GPKOW – G-patch domain and KOW motifs, Chlorocebus sabaeus

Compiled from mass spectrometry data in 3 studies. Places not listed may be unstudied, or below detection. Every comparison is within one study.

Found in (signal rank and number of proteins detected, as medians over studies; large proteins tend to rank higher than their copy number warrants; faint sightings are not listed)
• Vero E6 cells [#2000 of 5100 (2 studies, 1600 to 2400)]
• Vero E6 cells (Chlorocebus sabaeus with Severe acute respiratory syndrome coronavirus 2) [#2400 of 5200 (2 studies, 2000 to 2800)]
• COS-7 cells [#3100 of 7900 (1 study)]